**ATP-dependent protease subunit HslV (hslV), Pseudomonas aeruginosa**

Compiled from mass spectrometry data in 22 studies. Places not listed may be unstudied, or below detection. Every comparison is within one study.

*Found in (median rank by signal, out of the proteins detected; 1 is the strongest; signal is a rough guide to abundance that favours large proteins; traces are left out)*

- cultured cells (Pseudomonas aeruginosa with Pseudomonas phage phiKZ) [rank 420 of 3000 (2 studies, 210 to 620)]
- cultured cells (Pseudomonas aeruginosa with Pseudomonas phage WCHPA-P1) [rank 560 of 3400 (1 study)]
- cultured cells [rank 840 of 2700 (17 studies, middle half 610 to 980)]
- intracellular in epithelial cells (Pseudomonas aeruginosa with Homo sapiens) [rank 1200 of 4200 (1 study)]

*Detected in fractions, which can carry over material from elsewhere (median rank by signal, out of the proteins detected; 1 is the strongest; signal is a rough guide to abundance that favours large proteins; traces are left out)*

- cultured cells, extracellular vesicles [rank 330 of 1800 (1 study)]
- cultured cells, soluble fraction [rank 560 of 2200 (1 study)]
- cultured cells, membranes [rank 890 of 3600 (1 study)]

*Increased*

- Pseudomonas aeruginosa UCBPP-PA14 cells in MOPS minimal medium; nutrient-replete growth vs 48 h nitrogen starvation: 2x (n=4)

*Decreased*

- Pseudomonas aeruginosa clinical isolate LESB58 grown in cation-adjusted Mueller-Hinton broth; hydrogen peroxide (2 h) vs untreated 2 h control: 2x (n=4)